== Igsf3 – Immunoglobulin superfamily member 3, Rattus norvegicus [A0A0G2K7L2] ==

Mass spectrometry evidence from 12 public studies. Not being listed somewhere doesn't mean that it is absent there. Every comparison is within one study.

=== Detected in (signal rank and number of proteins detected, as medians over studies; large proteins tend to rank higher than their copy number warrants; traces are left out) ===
- cortical neurons; rank 850 of 3300 (2 studies, 850 to 860)
- cultured neuronal cells; rank 1200 of 6300 (1 study)
- primitive heart tube; rank 2100 of 7100 (1 study)
- heart primordium; rank 2800 of 7200 (1 study)
- frontal cortex; rank 2900 of 6700 (1 study)
- left ventricle; rank 3500 of 5400 (1 study)
- right ventricle; rank 3500 of 5300 (1 study)
- heart; rank 4000 of 6700 (1 study)
- INS-1E cells; rank 5400 of 10000 (1 study)
- bone marrow mesenchymal stromal cells; rank 5100 of 7300 (1 study)
- neurointermediate lobe of pituitary; rank 5300 of 7800 (1 study)

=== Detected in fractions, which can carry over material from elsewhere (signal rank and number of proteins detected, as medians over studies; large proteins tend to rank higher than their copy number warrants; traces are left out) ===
- cultured neuronal cells, culture medium; rank 790 of 2900 (1 study)
- L6 myoblasts, membranes; rank 1300 of 6200 (1 study)

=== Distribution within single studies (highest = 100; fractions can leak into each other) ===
- fractions of INS-1E cells: nucleus 100, whole 47, membranes 31

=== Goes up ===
- 3D spheroid culture vs 2D monolayer culture [primary cells from DMBA-induced mammary tumours of female Wistar rats, expanded in culture]: 2.3-fold (n=5)

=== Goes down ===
- 1 day of differentiation vs undifferentiated myoblasts [membrane-enriched fraction of rat L6 myoblast cell line differentiated into myotubes]: 1.5-fold (n=3)
- 3 days of differentiation vs undifferentiated myoblasts [membrane-enriched fraction of rat L6 myoblast cell line differentiated into myotubes]: 1.9-fold (n=3)
- 7-day myotubes vs undifferentiated myoblasts [membrane-enriched fraction of rat L6 myoblast cell line differentiated into myotubes]: 1.6-fold (n=3)

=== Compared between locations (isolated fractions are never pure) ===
- membrane fraction vs total lysate [Rattus norvegicus INS-1E cells]: 1.8-fold lower (n=3)
- nucleus vs total lysate [Rattus norvegicus INS-1E cells]: 2-fold higher (n=3)